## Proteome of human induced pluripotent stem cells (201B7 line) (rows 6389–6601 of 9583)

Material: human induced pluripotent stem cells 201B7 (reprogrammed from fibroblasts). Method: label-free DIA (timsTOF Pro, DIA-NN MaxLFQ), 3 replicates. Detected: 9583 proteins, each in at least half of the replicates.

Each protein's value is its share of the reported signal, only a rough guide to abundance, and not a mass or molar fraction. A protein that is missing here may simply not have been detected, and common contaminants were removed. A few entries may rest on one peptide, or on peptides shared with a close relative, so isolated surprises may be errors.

6389. DNAJC1 DnaJ homolog subfamily C member 1	16 ppm
6390. RAP2C Ras-related protein Rap-2c	16 ppm
6391. AMPH Amphiphysin	16 ppm
6392. TCOF1 Treacle protein	16 ppm
6393. GCC1 GRIP and coiled-coil domain-containing protein 1	16 ppm
6394. AMT Aminomethyltransferase, mitochondrial	16 ppm
6395. KCTD3 BTB/POZ domain-containing protein KCTD3	16 ppm
6396. CHST6 Carbohydrate sulfotransferase 6	16 ppm
6397. MMP25 Matrix metalloproteinase-25	16 ppm
6398. MARCHF7 E3 ubiquitin-protein ligase MARCHF7	16 ppm
6399. NEURL4 Neuralized-like protein 4	16 ppm
6400. ATF6 Cyclic AMP-dependent transcription factor ATF-6 alpha	16 ppm
6401. ENGASE Cytosolic endo-beta-N-acetylglucosaminidase	16 ppm
6402. TMEM68 DGAT1/2-independent enzyme synthesizing storage lipids	16 ppm
6403. TENM3 Teneurin-3	16 ppm
6404. ZNF518A Zinc finger protein 518A	16 ppm
6405. MRPL42 Large ribosomal subunit protein mL42	16 ppm
6406. CADPS2 Calcium-dependent secretion activator 2	16 ppm
6407. REEP4 Receptor expression-enhancing protein 4	16 ppm
6408. C9orf50 Uncharacterized protein C9orf50	16 ppm
6409. ABL1 Tyrosine-protein kinase ABL1	15 ppm
6410. ANKRD54 Ankyrin repeat domain-containing protein 54	15 ppm
6411. HSPB8 Heat shock protein beta-8	15 ppm
6412. SNAP47 Synaptosomal-associated protein 47	15 ppm
6413. TSC22D4 TSC22 domain family protein 4	15 ppm
6414. TLR5 Toll-like receptor 5	15 ppm
6415. PDZD4 PDZ domain-containing protein 4	15 ppm
6416. CXXC5 CXXC-type zinc finger protein 5	15 ppm
6417. OAS3 2'-5'-oligoadenylate synthase 3	15 ppm
6418. TTC33 Tetratricopeptide repeat protein 33	15 ppm
6419. TTC7B Tetratricopeptide repeat protein 7B	15 ppm
6420. GPS2 G protein pathway suppressor 2	15 ppm
6421. FUT8 Alpha-(1,6)-fucosyltransferase	15 ppm
6422. ANKMY2 Ankyrin repeat and MYND domain-containing protein 2	15 ppm
6423. PPP1R9B Neurabin-2	15 ppm
6424. RECQL4 ATP-dependent DNA helicase Q4	15 ppm
6425. DTNBP1 Dysbindin	15 ppm
6426. AFF4 AF4/FMR2 family member 4	15 ppm
6427. Q6ZUG5 Uncharacterized protein FLJ43738	15 ppm
6428. HLCS Biotin--protein ligase	15 ppm
6429. GBA3 Cytosolic beta-glucosidase	15 ppm
6430. GPATCH2 G patch domain-containing protein 2	15 ppm
6431. SH2B1 SH2B adapter protein 1	15 ppm
6432. LSAMP Limbic system-associated membrane protein	15 ppm
6433. MYLK Myosin light chain kinase, smooth muscle	15 ppm
6434. DNAAF1 Dynein axonemal assembly factor 1	15 ppm
6435. PIGO GPI ethanolamine phosphate transferase 3, catalytic subunit	15 ppm
6436. SLC25A19 Mitochondrial thiamine pyrophosphate carrier	15 ppm
6437. DOCK4 Dedicator of cytokinesis protein 4	15 ppm
6438. B4GALT7 Beta-1,4-galactosyltransferase 7	15 ppm
6439. SCAMP4 Secretory carrier-associated membrane protein 4	15 ppm
6440. EMSY BRCA2-interacting transcriptional repressor EMSY	15 ppm
6441. TRIM4 E3 ubiquitin-protein ligase TRIM4	15 ppm
6442. AK9 Adenylate kinase 9	15 ppm
6443. APC2 Adenomatous polyposis coli protein 2	15 ppm
6444. ARHGAP32 Rho GTPase-activating protein 32	15 ppm
6445. PROSER2 Proline and serine-rich protein 2	15 ppm
6446. PKLR Pyruvate kinase PKLR	15 ppm
6447. SOCS6 Suppressor of cytokine signaling 6	15 ppm
6448. ROM1 Rod outer segment membrane protein 1	15 ppm
6449. DTD2 D-aminoacyl-tRNA deacylase 2	15 ppm
6450. PET100 Protein PET100 homolog, mitochondrial	15 ppm
6451. PCTP Phosphatidylcholine transfer protein	15 ppm
6452. WHR1 Winged helix repair factor 1	15 ppm
6453. USP33 Ubiquitin carboxyl-terminal hydrolase 33	15 ppm
6454. ZBTB22 Zinc finger and BTB domain-containing protein 22	15 ppm
6455. HMG20B SWI/SNF-related matrix-associated actin-dependent regulator of chromatin subfamily E member 1-related	15 ppm
6456. DDX54 ATP-dependent RNA helicase DDX54	15 ppm
6457. ATRNL1 Attractin-like protein 1	15 ppm
6458. KIAA1191 Putative monooxygenase p33MONOX	15 ppm
6459. MRM2 rRNA methyltransferase 2, mitochondrial	15 ppm
6460. PI4K2B Phosphatidylinositol 4-kinase type 2-beta	15 ppm
6461. MEGF10 Multiple epidermal growth factor-like domains protein 10	15 ppm
6462. LIN37 Protein lin-37 homolog	15 ppm
6463. PCMTD2 Protein-L-isoaspartate O-methyltransferase domain-containing protein 2	15 ppm
6464. RNF123 E3 ubiquitin-protein ligase RNF123	15 ppm
6465. GALNT17 Polypeptide N-acetylgalactosaminyltransferase 17	15 ppm
6466. ZNF581 Zinc finger protein 581	15 ppm
6467. BLOC1S4 Biogenesis of lysosome-related organelles complex 1 subunit 4	15 ppm
6468. TOR1B Torsin-1B	15 ppm
6469. SLFN13 Schlafen family member 13	15 ppm
6470. ATP13A2 Polyamine-transporting ATPase 13A2	15 ppm
6471. AASDH Beta-alanine-activating enzyme	15 ppm
6472. GGNBP2 Gametogenetin-binding protein 2	15 ppm
6473. FASTKD1 FAST kinase domain-containing protein 1, mitochondrial	15 ppm
6474. RBM4B RNA-binding protein 4B	15 ppm
6475. CHD3 Chromodomain-helicase-DNA-binding protein 3	15 ppm
6476. RAB31 Ras-related protein Rab-31	15 ppm
6477. AP5M1 AP-5 complex subunit mu-1	15 ppm
6478. TANC1 Protein TANC1	15 ppm
6479. LETMD1 LETM1 domain-containing protein 1	15 ppm
6480. DNAH12 Dynein axonemal heavy chain 12	15 ppm
6481. FAAP100 Fanconi anemia core complex-associated protein 100	15 ppm
6482. RAP1A Ras-related protein Rap-1A	15 ppm
6483. ZNF667 Zinc finger protein 667	15 ppm
6484. TXNIP Thioredoxin-interacting protein	15 ppm
6485. GPRASP2 G-protein coupled receptor-associated sorting protein 2	15 ppm
6486. KCNK1 Potassium channel subfamily K member 1	15 ppm
6487. TMEM104 Transmembrane protein 104	15 ppm
6488. NR6A1 Nuclear receptor subfamily 6 group A member 1	15 ppm
6489. ZNF655 Zinc finger protein 655	15 ppm
6490. TNIP1 TNFAIP3-interacting protein 1	15 ppm
6491. PRAG1 Inactive tyrosine-protein kinase PRAG1	15 ppm
6492. SLC19A2 Thiamine transporter 1	15 ppm
6493. COCH Cochlin	15 ppm
6494. NOMO1 BOS complex subunit NOMO1	15 ppm
6495. PARP4 Protein mono-ADP-ribosyltransferase PARP4	15 ppm
6496. RGP1 RAB6A-GEF complex partner protein 2	15 ppm
6497. NFX1 Transcriptional repressor NF-X1	15 ppm
6498. SYCP3 Synaptonemal complex protein 3	15 ppm
6499. CHKB Choline/ethanolamine kinase	15 ppm
6500. AKAP7 A-kinase anchor protein 7 isoform gamma	15 ppm
6501. ISY1 Pre-mRNA-splicing factor ISY1 homolog	15 ppm
6502. RAC3 Ras-related C3 botulinum toxin substrate 3	15 ppm
6503. FBXO28 F-box only protein 28	15 ppm
6504. CACNA2D2 Voltage-dependent calcium channel subunit alpha-2/delta-2	15 ppm
6505. FAM210A Protein FAM210A	15 ppm
6506. SRGAP2 SLIT-ROBO Rho GTPase-activating protein 2	15 ppm
6507. NDUFB6 NADH dehydrogenase [ubiquinone] 1 beta subcomplex subunit 6	15 ppm
6508. HASPIN Serine/threonine-protein kinase haspin	15 ppm
6509. KDR Vascular endothelial growth factor receptor 2	15 ppm
6510. CAMKK2 Calcium/calmodulin-dependent protein kinase kinase 2	15 ppm
6511. GTPBP3 5-taurinomethyluridine-[tRNA] synthase subunit GTPB3, mitochondrial	15 ppm
6512. CCDC150 Coiled-coil domain-containing protein 150	15 ppm
6513. PTAR1 Protein prenyltransferase alpha subunit repeat-containing protein 1	15 ppm
6514. RNF169 E3 ubiquitin-protein ligase RNF169	15 ppm
6515. BTD Biotinidase	15 ppm
6516. DNMBP Dynamin-binding protein	15 ppm
6517. PAIP2B Polyadenylate-binding protein-interacting protein 2B	15 ppm
6518. CPXM2 Inactive carboxypeptidase-like protein X2	15 ppm
6519. PRDM15 PR domain zinc finger protein 15	15 ppm
6520. FRMD8 FERM domain-containing protein 8	15 ppm
6521. MFHAS1 Malignant fibrous histiocytoma-amplified sequence 1	15 ppm
6522. EEF2KMT Protein-lysine N-methyltransferase EEF2KMT	15 ppm
6523. CAPN15 Calpain-15	15 ppm
6524. FGD5 FYVE, RhoGEF and PH domain-containing protein 5	15 ppm
6525. APBA3 Amyloid-beta A4 precursor protein-binding family A member 3	15 ppm
6526. FANCL E3 ubiquitin-protein ligase FANCL	15 ppm
6527. RAD17 Cell cycle checkpoint protein RAD17	15 ppm
6528. POU3F1 POU domain, class 3, transcription factor 1	15 ppm
6529. HABP4 Intracellular hyaluronan-binding protein 4	15 ppm
6530. EXOC6 Exocyst complex component 6	15 ppm
6531. SLC33A1 Acetyl-coenzyme A transporter 1	15 ppm
6532. FOXJ3 Forkhead box protein J3	15 ppm
6533. HRAS GTPase HRas	15 ppm
6534. FBXO44 F-box only protein 44	15 ppm
6535. GHDC GH3 domain-containing protein	15 ppm
6536. TCF7L2 Transcription factor 7-like 2	15 ppm
6537. PALM3 Paralemmin-3	15 ppm
6538. RELB Transcription factor RelB	15 ppm
6539. LGR4 Leucine-rich repeat-containing G-protein coupled receptor 4	15 ppm
6540. BCAS3 BCAS3 microtubule associated cell migration factor	15 ppm
6541. RBFA Putative ribosome-binding factor A, mitochondrial	15 ppm
6542. MOB2 MOB kinase activator 2	15 ppm
6543. COQ8B Atypical kinase COQ8B, mitochondrial	15 ppm
6544. ABHD18 Protein ABHD18	15 ppm
6545. LYRM4 LYR motif-containing protein 4	15 ppm
6546. CENPE Centromere-associated protein E	15 ppm
6547. BICDL1 BICD family-like cargo adapter 1	15 ppm
6548. PPP1R12C Protein phosphatase 1 regulatory subunit 12C	15 ppm
6549. TAP2 Antigen peptide transporter 2	15 ppm
6550. KIF13A Kinesin-like protein KIF13A	15 ppm
6551. DLG5 Disks large homolog 5	15 ppm
6552. RNF216 E3 ubiquitin-protein ligase RNF216	15 ppm
6553. KDM8 Bifunctional peptidase and arginyl-hydroxylase JMJD5	15 ppm
6554. ZNF189 Zinc finger protein 189	15 ppm
6555. EPC2 Enhancer of polycomb homolog 2	15 ppm
6556. ZFP64 Zinc finger protein 64	15 ppm
6557. LCMT2 tRNA wybutosine-synthesizing protein 4	15 ppm
6558. LONP2 Lon protease homolog 2, peroxisomal	15 ppm
6559. KMT2C Histone-lysine N-methyltransferase 2C	15 ppm
6560. CDKN3 Cyclin-dependent kinase inhibitor 3	15 ppm
6561. HERPUD2 Homocysteine-responsive endoplasmic reticulum-resident ubiquitin-like domain member 2 protein	15 ppm
6562. CEBPB CCAAT/enhancer-binding protein beta	15 ppm
6563. MOCOS Molybdenum cofactor sulfurase	15 ppm
6564. ILRUN Protein ILRUN	15 ppm
6565. APBB2 Amyloid beta precursor protein binding family B member 2	15 ppm
6566. CYP2U1 Cytochrome P450 2U1	15 ppm
6567. FSAF1 40S small subunit processome assembly factor 1	15 ppm
6568. AP4M1 AP-4 complex subunit mu-1	15 ppm
6569. ANKRD6 Ankyrin repeat domain-containing protein 6	15 ppm
6570. ZNF850 Zinc finger protein 850	15 ppm
6571. BCOR BCL-6 corepressor	15 ppm
6572. CCDC28B Coiled-coil domain-containing protein 28B	15 ppm
6573. CTAGE1 cTAGE family member 2	15 ppm
6574. MON1B Vacuolar fusion protein MON1 homolog B	15 ppm
6575. SLC17A5 Sialin	15 ppm
6576. NHERF2 Na(+)/H(+) exchange regulatory cofactor NHE-RF2	15 ppm
6577. ZNF440 Zinc finger protein 440	15 ppm
6578. VTI1A Vesicle transport through interaction with t-SNAREs homolog 1A	15 ppm
6579. FGFR2 Fibroblast growth factor receptor 2	15 ppm
6580. MTERF4 Transcription termination factor 4, mitochondrial	15 ppm
6581. WDTC1 WD and tetratricopeptide repeats protein 1	15 ppm
6582. LNPK Endoplasmic reticulum junction formation protein lunapark	15 ppm
6583. CNGA1 Cyclic nucleotide-gated channel alpha-1	15 ppm
6584. MYBL2 Myb-related protein B	15 ppm
6585. EML3 Echinoderm microtubule-associated protein-like 3	15 ppm
6586. CEP44 Centrosomal protein of 44 kDa	15 ppm
6587. PLEKHA7 Pleckstrin homology domain-containing family A member 7	15 ppm
6588. TRPC4AP Short transient receptor potential channel 4-associated protein	15 ppm
6589. NABP2 SOSS complex subunit B1	14 ppm
6590. STC1 Stanniocalcin-1	14 ppm
6591. B3GALT5 Beta-1,3-galactosyltransferase 5	14 ppm
6592. ING1 Inhibitor of growth protein 1	14 ppm
6593. NAT1 Arylamine N-acetyltransferase 1	14 ppm
6594. CELSR2 Cadherin EGF LAG seven-pass G-type receptor 2	14 ppm
6595. SIPA1L3 Signal-induced proliferation-associated 1-like protein 3	14 ppm
6596. OSTM1 Osteopetrosis-associated transmembrane protein 1	14 ppm
6597. CYP2R1 Vitamin D 25-hydroxylase	14 ppm
6598. CCNC Cyclin-C	14 ppm
6599. RNF5 E3 ubiquitin-protein ligase RNF5	14 ppm
6600. ZNF43 Zinc finger protein 43	14 ppm
6601. TMEM38B Trimeric intracellular cation channel type B	14 ppm